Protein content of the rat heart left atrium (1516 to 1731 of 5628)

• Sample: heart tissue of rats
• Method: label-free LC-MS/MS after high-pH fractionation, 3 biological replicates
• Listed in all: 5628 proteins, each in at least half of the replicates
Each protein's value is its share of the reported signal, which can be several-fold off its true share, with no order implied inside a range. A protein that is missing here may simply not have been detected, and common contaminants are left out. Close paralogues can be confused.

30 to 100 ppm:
A2m (Alpha-2-macroglobulin) [P06238]; Abcf1 (ATP-binding cassette, subfamily F (GCN20), member 1) [ENSRNOP00000001049]; Abhd14b (Putative protein-lysine deacylase ABHD14B) [Q6DGG1]; Acp6 (acid phosphatase 6, lysophosphatidic) [ENSRNOP00000044125]; Actr1b (ARP1 actin-related protein 1 homolog B, centractin beta (yeast)) [ENSRNOP00000022779]; Adrm1 (adhesion regulating molecule 1) [ENSRNOP00000010087]; Afdn (myeloid/lymphoid or mixed-lineage leukemia (trithorax homolog, Drosophila)) [ENSRNOP00000029044]; Akap9 (A kinase (PRKA) anchor protein 9) [ENSRNOP00000010118]; Akt1 (v-akt murine thymoma viral oncogene homolog 1) [ENSRNOP00000038369]; Alad (Delta-aminolevulinic acid dehydratase) [P06214]; Aldh16a1 (aldehyde dehydrogenase 16 family, member A1) [ENSRNOP00000027992]; Aldh3a1 (aldehyde dehydrogenase 3 family, member A1) [ENSRNOP00000003182]; Anp32e (Acidic leucine-rich nuclear phosphoprotein 32 family member E) [Q5XIE0]; Ap1m1 (adaptor-related protein complex 1, mu 1 subunit) [ENSRNOP00000019350]; Api5 (apoptosis inhibitor 5) [ENSRNOP00000013914]; Appl1 (adaptor protein, phosphotyrosine interaction, PH domain and leucine zipper containing 1) [ENSRNOP00000018413]; Arap1 (ArfGAP with RhoGAP domain, ankyrin repeat and PH domain 1) [ENSRNOP00000026448]; Arpc1a (actin related protein 2/3 complex, subunit 1A) [ENSRNOP00000001319]; Asph (aspartate-beta-hydroxylase) [ENSRNOP00000048656]; Atox1 (antioxidant 1 copper chaperone) [ENSRNOP00000017588]; Atp1b3 (Sodium/potassium-transporting ATPase subunit beta-3) [Q63377]; Atp1b4 (ATPase, (Na+)/K+ transporting, beta 4 polypeptide) [ENSRNOP00000009329]; Atp6v1c1 (V-type proton ATPase subunit C 1) [Q5FVI6]; Banf1 (Barrier-to-autointegration factor) [Q9R1T1]; Bcl2l13 (BCL2-like 13 (apoptosis facilitator)) [ENSRNOP00000016561]; Bdh1 (3-hydroxybutyrate dehydrogenase, type 1) [ENSRNOP00000002366]; Bicd2 (bicaudal D homolog 2 (Drosophila)) [ENSRNOP00000047890]; Bin2 (bridging integrator 2) [ENSRNOP00000039630]; Bola1 (bolA family member 1) [ENSRNOP00000028767]; Caprin1 (cell cycle associated protein 1) [ENSRNOP00000012428].
Carhsp1 (Calcium-regulated heat stable protein 1) [Q9WU49]; Cars (cysteinyl-tRNA synthetase) [ENSRNOP00000050342]; Cbr4 (3-oxoacyl-[acyl-carrier-protein] reductase) [Q7TS56]; Ccar2 (cell cycle and apoptosis regulator 2) [ENSRNOP00000024895]; Ccdc47 (PAT complex subunit CCDC47) [Q5U2X6]; Cd9 (CD9 antigen) [P40241]; Cds2 (CDP-diacylglycerol synthase (phosphatidate cytidylyltransferase) 2) [ENSRNOP00000028888]; Chd4 (chromodomain helicase DNA binding protein 4) [ENSRNOP00000052823]; Ciapin1 (Anamorsin) [Q5XID1]; Clint1 (clathrin interactor 1) [ENSRNOP00000030596]; Cnbp (CCHC-type zinc finger, nucleic acid binding protein) [ENSRNOP00000013884]; Cnn3 (calponin 3, acidic) [ENSRNOP00000015579]; Col6a6 (collagen, type VI, alpha 6) [ENSRNOP00000053252]; Copz1 (coatomer protein complex, subunit zeta 1) [ENSRNOP00000059082]; Corin (corin, serine peptidase) [ENSRNOP00000061602]; Cryl1 (Lambda-crystallin homolog) [Q811X6]; Cst3 (cystatin C) [ENSRNOP00000007175]; Ctnna3 (catenin (cadherin associated protein), alpha 3) [ENSRNOP00000054759]; Ctsa (cathepsin A) [ENSRNOP00000062425]; Cyb5r1 (cytochrome b5 reductase 1) [ENSRNOP00000057400]; Czib (CXXC motif containing zinc binding protein) [Q498R7]; D2hgdh (D-2-hydroxyglutarate dehydrogenase) [ENSRNOP00000025711]; Dbnl (Drebrin-like protein) [Q9JHL4]; Dctn3 (dynactin 3) [ENSRNOP00000019561]; Dhrs11 (dehydrogenase/reductase (SDR family) member 11) [ENSRNOP00000038582]; Dhrs7c (Dehydrogenase/reductase SDR family member 7C) [D3ZGP9]; Dlg1 (discs, large homolog 1 (Drosophila)) [ENSRNOP00000055672]; Dmac2l (ATP synthase subunit s, mitochondrial) [Q5XIM4]; Dnaja1 (DnaJ homolog subfamily A member 1) [P63036]; Dnajc13 (DnaJ (Hsp40) homolog, subfamily C, member 13) [ENSRNOP00000015534].
Eif3g (eukaryotic translation initiation factor 3, subunit G) [ENSRNOP00000027986]; Eif5b (eukaryotic translation initiation factor 5B) [ENSRNOP00000036844]; Eng (endoglin) [ENSRNOP00000066838]; ENSRNOG00000039562 (Guanine nucleotide-binding protein subunit gamma) [ENSRNOP00000057378]; ENSRNOG00000049466 (Ig gamma-1 chain C region) [P20759]; Ephx1 (Epoxide hydrolase 1) [P07687]; Epm2aip1 (EPM2A (laforin) interacting protein 1) [ENSRNOP00000052902]; Erap1 (endoplasmic reticulum aminopeptidase 1) [ENSRNOP00000013625]; Ero1a (ERO1-like (S. cerevisiae)) [ENSRNOP00000009404]; Erp29 (Endoplasmic reticulum resident protein 29) [P52555]; Esyt2 (extended synaptotagmin-like protein 2) [ENSRNOP00000006582]; Ethe1 (ethylmalonic encephalopathy 1) [ENSRNOP00000027076]; Fgf1 (fibroblast growth factor 1 (acidic)) [ENSRNOP00000018577]; Fkbp2 (FK506 binding protein 2) [ENSRNOP00000028725]; Flad1 (flavin adenine dinucleotide synthetase 1) [ENSRNOP00000028030]; Flot2 (flotillin 2) [ENSRNOP00000014104]; Fndc10 (Fibronectin type III domain-containing protein 10) [D4A2Q0]; Fth1 (ferritin, heavy polypeptide 1) [ENSRNOP00000037803]; Fus (fused in sarcoma RNA binding protein) [ENSRNOP00000033029]; G3bp2 (GTPase activating protein (SH3 domain) binding protein 2) [ENSRNOP00000003346]; G6pd (glucose-6-phosphate dehydrogenase) [ENSRNOP00000053157]; Gbp2 (guanylate binding protein 2, interferon-inducible) [ENSRNOP00000061437]; Gclm (Glutamate--cysteine ligase regulatory subunit) [P48508]; Gmds (GDP-mannose 4, 6-dehydratase) [ENSRNOP00000023691]; Golga3 (golgin A3) [ENSRNOP00000053494]; Gorasp2 (golgi reassembly stacking protein 2) [ENSRNOP00000036881]; Hars2 (histidyl-tRNA synthetase 2, mitochondrial) [ENSRNOP00000021797]; Hbs1l (HBS1-like protein) [Q6AXM7]; Hdhd2 (haloacid dehalogenase-like hydrolase domain containing 2) [ENSRNOP00000039553]; Hgs (hepatocyte growth factor-regulated tyrosine kinase substrate) [ENSRNOP00000051849].
Hmgcl (3-hydroxymethyl-3-methylglutaryl-CoA lyase) [ENSRNOP00000012853]; Hnrnpf (Heterogeneous nuclear ribonucleoprotein F) [Q794E4]; Hras (Harvey rat sarcoma virus oncogene) [ENSRNOP00000022363]; Hyi (hydroxypyruvate isomerase) [ENSRNOP00000053659]; Inppl1 (Phosphatidylinositol 3,4,5-trisphosphate 5-phosphatase 2) [Q9WVR3]; Itga1 (integrin, alpha 1) [ENSRNOP00000016353]; Itgb1bp2 (integrin beta 1 binding protein 2) [ENSRNOP00000004888]; Khdrbs1 (KH domain-containing, RNA-binding, signal transduction-associated protein 1) [Q91V33]; Klkb1 (kallikrein B, plasma 1) [ENSRNOP00000019237]; Kpna3 (karyopherin alpha 3) [ENSRNOP00000032371]; Kyat1 (cysteine conjugate-beta lyase, cytoplasmic) [ENSRNOP00000021865]; Lactb2 (lactamase, beta 2) [ENSRNOP00000010369]; Lars (leucyl-tRNA synthetase) [ENSRNOP00000025284]; Lcp1 (lymphocyte cytosolic protein 1) [ENSRNOP00000014502]; Limch1 (LIM and calponin homology domains 1) [ENSRNOP00000063345]; Lmcd1 (LIM and cysteine-rich domains 1) [ENSRNOP00000007523]; LOC683007 (melanoma inhibitory activity family, member 3) [ENSRNOP00000067079]; Lrrc47 (leucine rich repeat containing 47) [ENSRNOP00000036336]; Lzic (leucine zipper and CTNNBIP1 domain containing) [ENSRNOP00000021823]; Mapk3 (mitogen activated protein kinase 3) [ENSRNOP00000026627]; Mapkapk2 (mitogen-activated protein kinase-activated protein kinase 2) [ENSRNOP00000057786]; Mapre3 (Microtubule-associated protein RP/EB family member 3) [Q5XIT1]; Mbnl1 (muscleblind-like splicing regulator 1) [ENSRNOP00000033304]; Mcts1 (Malignant T-cell-amplified sequence 1) [Q4G009]; Mdp1 (magnesium-dependent phosphatase 1) [ENSRNOP00000026914]; Metap1 (methionyl aminopeptidase 1) [ENSRNOP00000017579]; Mfge8 (milk fat globule-EGF factor 8 protein) [ENSRNOP00000060643]; Mgll (Monoglyceride lipase) [Q8R431]; Mipep (mitochondrial intermediate peptidase) [ENSRNOP00000018845]; Mlec (Malectin) [Q5FVQ4].
Mon2 (MON2 homolog (S. cerevisiae)) [ENSRNOP00000039600]; Mri1 (Methylthioribose-1-phosphate isomerase) [Q5HZE4]; Mrps22 (mitochondrial ribosomal protein S22) [ENSRNOP00000067192]; Mrps27 (mitochondrial ribosomal protein S27) [ENSRNOP00000023286]; Mthfd1l (methylenetetrahydrofolate dehydrogenase (NADP+ dependent) 1-like) [ENSRNOP00000026564]; Mtpn (myotrophin) [ENSRNOP00000015808]; Nae1 (NEDD8 activating enzyme E1 subunit 1) [ENSRNOP00000045593]; Nap1l1 (nucleosome assembly protein 1-like 1) [ENSRNOP00000005286]; Naxd (carbohydrate kinase domain containing) [ENSRNOP00000060397]; Nbea (neurobeachin) [ENSRNOP00000020883]; Ndufv3 (NADH dehydrogenase (ubiquinone) flavoprotein 3) [ENSRNOP00000001564]; Nfu1 (NFU1 iron-sulfur cluster scaffold) [ENSRNOP00000024884]; Nmt1 (Glycylpeptide N-tetradecanoyltransferase 1) [Q8K1Q0]; Npepl1 (aminopeptidase-like 1) [ENSRNOP00000035430]; Nudt2 (Bis(5'-nucleosyl)-tetraphosphatase [asymmetrical]) [Q6PEC0]; Oxnad1 (oxidoreductase NAD-binding domain containing 1) [ENSRNOP00000026751]; Oxr1 (oxidation resistance 1) [ENSRNOP00000010856]; Pank4 (pantothenate kinase 4) [ENSRNOP00000019028]; Parvb (parvin, beta) [ENSRNOP00000015665]; Pcbp4 (poly(rC) binding protein 4) [ENSRNOP00000017139]; Pcyt1a (Choline-phosphate cytidylyltransferase A) [P19836]; Pdxp (pyridoxal (pyridoxine, vitamin B6) phosphatase) [ENSRNOP00000064092]; Pea15 (phosphoprotein enriched in astrocytes 15) [ENSRNOP00000064962]; Pecr (peroxisomal trans-2-enoyl-CoA reductase) [ENSRNOP00000021512]; Phldb1 (pleckstrin homology-like domain, family B, member 1) [ENSRNOP00000046235]; Phyh (Phytanoyl-CoA dioxygenase, peroxisomal) [P57093]; Pitpnb (Phosphatidylinositol transfer protein beta isoform) [P53812]; Plcd1 (phospholipase C, delta 1) [ENSRNOP00000042824]; Pln (phospholamban) [ENSRNOP00000000469]; Podxl (podocalyxin-like) [ENSRNOP00000016991].
Ppm1b (protein phosphatase, Mg2+/Mn2+ dependent, 1B) [ENSRNOP00000041472]; Ppm1f (Protein phosphatase 1F) [Q9WVR7]; Ppp1r3d (protein phosphatase 1, regulatory subunit 3D) [ENSRNOP00000067591]; Ppp3r1 (protein phosphatase 3, regulatory subunit B, alpha) [ENSRNOP00000037143]; Ppp6r3 (protein phosphatase 6, regulatory subunit 3) [ENSRNOP00000062399]; Prodh1 (proline dehydrogenase (oxidase) 1) [ENSRNOP00000002576]; Psmb7 (proteasome (prosome, macropain) subunit, beta type 7) [ENSRNOP00000016876]; Psme4 (proteasome (prosome, macropain) activator subunit 4) [ENSRNOP00000009500]; Rab11fip5 (RAB11 family interacting protein 5 (class I)) [ENSRNOP00000043637]; Rab18 (RAB18, member RAS oncogene family) [ENSRNOP00000025828]; Rabgap1l (RAB GTPase activating protein 1-like) [ENSRNOP00000003671]; Rbp4 (Retinol-binding protein 4) [P04916]; Rgs6 (regulator of G-protein signaling 6) [ENSRNOP00000054984]; Rnf25 (ring finger protein 25) [ENSRNOP00000022677]; Rpl21 (similar to ribosomal protein L21) [ENSRNOP00000051312]; Rpl22 (ribosomal protein L22) [ENSRNOP00000014905]; Rpl28 (ribosomal protein L28-like) [ENSRNOP00000055726]; Rpl35 (ribosomal protein L35) [ENSRNOP00000019162]; Rpl9 (Large ribosomal subunit protein uL6) [P17077]; Rps23 (ribosomal protein S23) [ENSRNOP00000022348]; Rps25 (ribosomal protein s25) [ENSRNOP00000033144]; RT1-CE16 (RT1 class I, locus CE16) [ENSRNOP00000045388]; Safb (scaffold attachment factor B) [ENSRNOP00000066884]; Sars2 (seryl-tRNA synthetase 2, mitochondrial) [ENSRNOP00000027166]; Scfd1 (Sec1 family domain-containing protein 1) [Q62991]; Sdhc (succinate dehydrogenase complex, subunit C, integral membrane protein) [ENSRNOP00000004228]; Sec24d (SEC24 family member D) [ENSRNOP00000059031]; Sf3b2 (splicing factor 3b, subunit 2) [ENSRNOP00000060335]; Sh3glb2 (SH3-domain GRB2-like endophilin B2) [ENSRNOP00000023527]; Sh3kbp1 (SH3 domain-containing kinase-binding protein 1) [Q925Q9].
Slc12a4 (Solute carrier family 12 member 4) [Q63632]; Slc12a7 (solute carrier family 12 (potassium/chloride transporter), member 7) [ENSRNOP00000022635]; Slc16a1 (Monocarboxylate transporter 1) [P53987]; Smarcc2 (SWI/SNF related, matrix associated, actin dependent regulator of chromatin, subfamily c, member 2) [ENSRNOP00000058649]; Smc1a (structural maintenance of chromosomes 1A) [ENSRNOP00000004364]; Snx12 (sorting nexin 12) [ENSRNOP00000068200]; Spryd4 (SPRY domain-containing protein 4) [Q4FZT8]; Srp72 (signal recognition particle 72 kDa protein-like) [ENSRNOP00000002862]; Srpra (signal recognition particle receptor (docking protein)) [ENSRNOP00000015177]; Srsf3 (serine/arginine-rich splicing factor 3-like) [ENSRNOP00000000627]; Srsf7 (serine/arginine-rich splicing factor 7) [ENSRNOP00000035155]; Stk39 (serine threonine kinase 39) [ENSRNOP00000034162]; Stoml2 (Stomatin-like protein 2, mitochondrial) [Q4FZT0]; Stub1 (E3 ubiquitin-protein ligase CHIP) [A6HD62]; Supt5h (suppressor of Ty 5 homolog (S. cerevisiae)) [ENSRNOP00000049521]; Svil (supervillin) [ENSRNOP00000025037]; Sync (syncoilin, intermediate filament protein) [ENSRNOP00000010730]; Tars1 (Threonine--tRNA ligase 1, cytoplasmic) [Q5XHY5]; Tgfb1i1 (transforming growth factor beta 1 induced transcript 1) [ENSRNOP00000051863]; Thnsl2 (threonine synthase-like 2 (S. cerevisiae)) [ENSRNOP00000008698]; Thrap3 (Thyroid hormone receptor-associated protein 3) [Q5M7V8]; Timm8b (Mitochondrial import inner membrane translocase subunit Tim8 B) [P62078]; Tmem65 (transmembrane protein 65) [ENSRNOP00000063472]; Tmlhe (Trimethyllysine dioxygenase, mitochondrial) [Q91ZW6]; Tnni3k (TNNI3 interacting kinase) [ENSRNOP00000031479]; Tnxb (tenascin XB) [ENSRNOP00000048983]; Trim25 (tripartite motif-containing 25) [ENSRNOP00000052533]; Trip11 (thyroid hormone receptor interactor 11) [ENSRNOP00000007061]; Tsg101 (tumor susceptibility 101) [ENSRNOP00000018194]; Ubap2l (ubiquitin associated protein 2-like) [ENSRNOP00000024364].
Ubxn1 (UBX domain protein 1) [ENSRNOP00000026651]; Ufd1l (ubiquitin fusion degradation 1 like (yeast)) [ENSRNOP00000067081]; Usp15 (ubiquitin specific peptidase 15) [ENSRNOP00000034485]; Vasp (vasodilator-stimulated phosphoprotein) [ENSRNOP00000022214]; Vps13a (vacuolar protein sorting 13 homolog A (S. cerevisiae)) [ENSRNOP00000014800]; Vps4b (vacuolar protein sorting 4 homolog B (S. cerevisiae)) [ENSRNOP00000003715].